Title: LOC100272932 – Germin-like protein in Zea mays

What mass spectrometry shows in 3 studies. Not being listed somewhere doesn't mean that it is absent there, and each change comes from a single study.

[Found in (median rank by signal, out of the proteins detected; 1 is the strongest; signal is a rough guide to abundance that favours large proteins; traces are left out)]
  root (Zea mays with Herbaspirillum seropedicae)	rank 75 of 1000 (1 study)
  root	rank 190 of 1600 (2 studies, 6 to 370)
  leaf	rank 510 of 1500 (1 study)

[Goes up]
  leaves of popcorn maize seedlings of the osmotic-tolerant inbred line 1824-2; PEG osmotic stress vs control in tolerant line: 3.1-fold (n=3)